**Phf24 PHD finger protein 24 in Rattus norvegicus**

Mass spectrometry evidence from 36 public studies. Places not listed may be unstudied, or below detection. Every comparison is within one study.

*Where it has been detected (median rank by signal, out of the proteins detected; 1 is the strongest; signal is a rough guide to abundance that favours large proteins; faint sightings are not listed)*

* nucleus accumbens  no. 280 of 5900 (2 studies, 270 to 290)
* visual cortex  no. 180 of 1900 (1 study)
* frontal cortex  no. 370 of 5800 (2 studies, 120 to 620)
* neocortex  no. 360 of 3300 (1 study)
* medial prefrontal cortex  no. 450 of 4500 (1 study)
* brain  no. 500 of 3300 (5 studies, 190 to 780)
* hippocampus  no. 560 of 4200 (10 studies, middle half 480 to 640)
* medial amygdala  no. 630 of 4500 (1 study)
* cerebral cortex  no. 590 of 3900 (1 study)
* cerebellar white matter  no. 1100 of 4900 (1 study)
* cerebellum molecular layer  no. 1300 of 5100 (1 study)
* trigeminal ganglion  no. 1300 of 4800 (1 study)
* spinal dorsal horn  no. 930 of 1700 (1 study)
* cortical neurons  no. 1400 of 3300 (2 studies, 1200 to 1500)
* spinal cord  no. 2400 of 6700 (2 studies, 1800 to 2900)
* neurointermediate lobe of pituitary  no. 3300 of 7400 (2 studies, 2000 to 4600)
* heart  no. 3800 of 5700 (2 studies, 3200 to 4400)

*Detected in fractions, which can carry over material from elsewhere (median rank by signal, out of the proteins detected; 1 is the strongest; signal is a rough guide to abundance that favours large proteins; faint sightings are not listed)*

* frontal cortex, synaptosomes  no. 480 of 6700 (1 study)
* striatum, membranes  no. 400 of 2400 (1 study)
* hippocampus, synaptosomes  no. 550 of 2100 (1 study)
* hippocampus, synaptoneurosomes  no. 1000 of 3800 (1 study)

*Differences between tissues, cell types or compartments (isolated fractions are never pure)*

* Rattus norvegicus brain | synaptic vesicle fraction vs synaptosome fraction | 8.7× lower (n=3)
* Rattus norvegicus | brain vs liver | quantified only in brain (n=3)